## Rattus norvegicus Nras GTPase NRas

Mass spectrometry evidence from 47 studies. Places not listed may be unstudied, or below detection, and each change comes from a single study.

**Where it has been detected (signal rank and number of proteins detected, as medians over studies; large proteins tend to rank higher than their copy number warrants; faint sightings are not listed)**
• trigeminal ganglion  rank 290 of 4800 (1 study)
• glomerulus  rank 420 of 6200 (1 study)
• kidney tubules  rank 640 of 5900 (1 study)
• NR8383 cells  rank 790 of 6000 (1 study)
• cerebral cortex  rank 750 of 3900 (1 study)
• spleen  rank 620 of 2600 (1 study)
• heart  rank 940 of 4300 (4 studies, 820 to 2500)
• lung  rank 1100 of 3900 (2 studies, 430 to 1900)
• atrial cardiomyocytes  rank 1200 of 4400 (1 study)
• prostate  rank 1200 of 3900 (1 study)
• kidney  rank 1600 of 6200 (4 studies, 500 to 5600)
• hippocampus  rank 1600 of 5200 (6 studies, 550 to 3100)
• nucleus accumbens  rank 1900 of 5900 (2 studies, 1800 to 1900)
• testis  rank 1700 of 4200 (2 studies, 1300 to 2000)
• INS-1E cells  rank 2600 of 10000 (1 study)
• R28 cells  rank 1700 of 4200 (1 study)
• cardiomyocyte-neuron co-culture  rank 1400 of 2500 (1 study)
• liver  rank 1700 of 3500 (6 studies, 1000 to 3000)
• cerebellum molecular layer  rank 2200 of 5100 (1 study)
• medial amygdala  rank 2000 of 4500 (1 study)
• spinal cord  rank 2100 of 4900 (3 studies, 430 to 2200)
• submandibular gland  rank 2200 of 4700 (1 study)
• cortical neurons  rank 2200 of 4700 (1 study)
• skeletal muscle  rank 1700 of 2600 (2 studies, 920 to 2400)
• bone marrow mesenchymal stromal cells  rank 3000 of 7300 (1 study)
• cerebellar white matter  rank 2500 of 4900 (1 study)
• neurointermediate lobe of pituitary  rank 3200 of 7300 (2 studies, 2000 to 4400)
• brain  rank 2200 of 3500 (3 studies, 310 to 2400)
• heart primordium  rank 3200 of 7200 (1 study)
• astrocytes  rank 2300 of 3700 (1 study)
• primitive heart tube  rank 3400 of 7100 (1 study)
• lateral septum  rank 2500 of 3800 (1 study)
• frontal cortex  rank 3100 of 5800 (2 studies, 1900 to 4200)
• left ventricle  rank 3600 of 5400 (1 study)
• left atrium  rank 3800 of 5600 (1 study)
• right atrium  rank 4000 of 5700 (1 study)

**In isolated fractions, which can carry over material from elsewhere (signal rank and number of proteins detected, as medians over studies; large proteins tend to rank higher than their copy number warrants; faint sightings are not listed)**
• cultured neurons, membranes  rank 610 of 2300 (1 study)
• INS-1E cells, nucleus  rank 2400 of 9300 (1 study)

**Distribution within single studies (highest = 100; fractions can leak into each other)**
• brain 100, lung 51, kidney 33, spleen 28, down to testis 11
• fractions of INS-1E cells: nucleus 100, whole 87, membranes 34, cytoplasm 7

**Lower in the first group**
• membrane-enriched fraction of rat L6 myoblast cell line differentiated into myotubes; 3 days of differentiation vs undifferentiated myoblasts: 1.4-fold (n=3)
• membrane-enriched fraction of rat L6 myoblast cell line differentiated into myotubes; 7-day myotubes vs undifferentiated myoblasts: 2-fold (n=3)

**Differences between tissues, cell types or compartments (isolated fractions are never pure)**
• Rattus norvegicus brain; synaptic vesicle fraction vs synaptosome fraction: 4.9-fold higher (n=3)
• Rattus norvegicus INS-1E cells; cytoplasm vs total lysate: 19-fold lower (n=3)
• Rattus norvegicus INS-1E cells; membrane fraction vs total lysate: 2.9-fold lower (n=3)
• Rattus norvegicus; liver vs brain: 7.1-fold lower (n=8, technical repeats)